# COX19 immunoprecipitation from human HEK293T mitochondria compared with a wild-type control

COX19 is a small twin CX9C protein of the mitochondrial intermembrane space that takes part in copper delivery to cytochrome c oxidase, working alongside the copper chaperone COX11. Mitochondria-enriched fractions from human HEK293T cells were immunoprecipitated for COX19, and the bound proteins were identified by LC-MS/MS. The pull-down was compared with a control immunoprecipitation from wild-type cells.

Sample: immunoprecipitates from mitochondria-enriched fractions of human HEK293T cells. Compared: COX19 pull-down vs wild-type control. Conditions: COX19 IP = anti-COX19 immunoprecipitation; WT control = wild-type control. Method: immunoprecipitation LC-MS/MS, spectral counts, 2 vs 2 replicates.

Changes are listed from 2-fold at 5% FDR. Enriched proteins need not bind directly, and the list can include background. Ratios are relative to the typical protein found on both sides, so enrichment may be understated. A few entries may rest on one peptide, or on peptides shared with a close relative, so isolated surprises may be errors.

Of 3125 proteins compared, 1 was enriched.

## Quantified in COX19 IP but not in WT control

| gene | protein id | replicates detected |
| --- | --- | --- |
| COX19 | Q49B96 | 2/2 |

COX19 was not detected in the control and stands out in the pull-down, which confirms capture of the bait.